## Zymomonas mobilis ZMO1655 (Antioxidant, AhpC/TSA family protein)

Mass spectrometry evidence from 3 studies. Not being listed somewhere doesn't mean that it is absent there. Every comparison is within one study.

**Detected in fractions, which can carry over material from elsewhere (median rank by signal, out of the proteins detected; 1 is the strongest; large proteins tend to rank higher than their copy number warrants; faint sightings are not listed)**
cultured cells, culture medium  #210 of 1200 (1 study)

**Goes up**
cell pellets of Zymomonas mobilis ZM4 expressing Caulobacter crescentus glycosyl hydrolase GH3 | cellobiose-adapted growth vs glucose growth | 3x (n=3)
cell pellets of Zymomonas mobilis ZM4 expressing Caulobacter crescentus glycosyl hydrolase GH3 | sucrose-adapted growth vs glucose growth | 2.4x (n=3)
anaerobic minimal-medium cultures of Zymomonas mobilis ZM4 grown on glucose | 6 h vs first sample during ammonium-limited shift to N2 fixation | 1.7x (n=3)

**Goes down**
extracellular fraction (culture supernatant) of Zymomonas mobilis ZM4 expressing Caulobacter crescentus glycosyl hydrolase GH3 | cellobiose-adapted growth vs glucose growth | 2.3x (n=3)
extracellular fraction (culture supernatant) of Zymomonas mobilis ZM4 expressing Caulobacter crescentus glycosyl hydrolase GH3 | sucrose-adapted growth vs glucose growth | 1.6x (n=3)
Zymomonas mobilis ZM4 cultures grown anaerobically | 100% hydrolysate vs minimal medium | 1.6x (n=3)